# PA1343 – Sn-glycerol-3-phosphate transporter, Pseudomonas aeruginosa

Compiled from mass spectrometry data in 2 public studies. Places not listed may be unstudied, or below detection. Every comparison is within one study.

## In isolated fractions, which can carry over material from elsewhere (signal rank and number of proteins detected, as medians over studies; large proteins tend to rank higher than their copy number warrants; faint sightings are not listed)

  cultured cells, membranes: rank 85 of 430 (1 study)
  cultured cells, extracellular vesicles: rank 200 of 1200 (1 study)

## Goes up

  Pseudomonas aeruginosa PAO1 cells; 10 µM D3 vs DMSO: 1.8-fold (n=4)

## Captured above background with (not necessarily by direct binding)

  streptavidin enrichments of D3 probe-labelled proteins from Pseudomonas aeruginosa PAO1 cells; 20 µM D3 probe enrichment vs DMSO: 5.8-fold (n=4)
  streptavidin enrichments of D3 probe-labelled proteins from Pseudomonas aeruginosa PAO1 cells; 50 µM D3 probe enrichment vs DMSO: 10-fold (n=4)
  streptavidin enrichments of D3 probe-labelled proteins from Pseudomonas aeruginosa PAO1 cells; 100 µM D3 probe enrichment vs DMSO: 12-fold (n=4)
  streptavidin enrichments of D3 probe-labelled proteins from Pseudomonas aeruginosa PAO1 cells; 10 µM D3 probe enrichment vs DMSO: 11-fold (n=4)